RNF213 – ring finger protein 213 in Sus scrofa [ENSSSCP00000018165]

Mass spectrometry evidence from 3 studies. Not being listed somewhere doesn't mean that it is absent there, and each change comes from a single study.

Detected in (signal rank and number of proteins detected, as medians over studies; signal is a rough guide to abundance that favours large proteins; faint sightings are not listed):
granulosa cells — no. 420 of 4300 (1 study)
peripheral blood mononuclear cells — no. 620 of 2800 (1 study)
right atrium — no. 2200 of 5200 (1 study)
left atrium — no. 2300 of 5200 (1 study)
left ventricle — no. 2300 of 5000 (1 study)
right ventricle — no. 2500 of 5000 (1 study)